**Mus musculus Glt8d2 (Glycosyltransferase 8 domain-containing protein 2)**

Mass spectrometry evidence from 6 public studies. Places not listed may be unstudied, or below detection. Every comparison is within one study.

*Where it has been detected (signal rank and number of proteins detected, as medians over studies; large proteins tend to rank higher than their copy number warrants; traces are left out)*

- GT1-7 cells; no. 2400 of 3700 (1 study)
- embryonic fibroblasts; no. 4500 of 8500 (2 studies, 3600 to 5400)
- fibroblasts; no. 4500 of 7900 (1 study)
- thoracic aorta; no. 4800 of 7900 (1 study)

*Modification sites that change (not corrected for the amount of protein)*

- S43 phosphorylation (Q640P4): mouse 3T3-L1 adipocytes differentiated in culture; dexamethasone vs untreated, both insulin-stimulated: 3x lower (n=4)
- S43 phosphorylation (Q640P4): mouse 3T3-L1 adipocytes differentiated in culture; dexamethasone vs untreated, both unstimulated: 1.8x lower (n=4)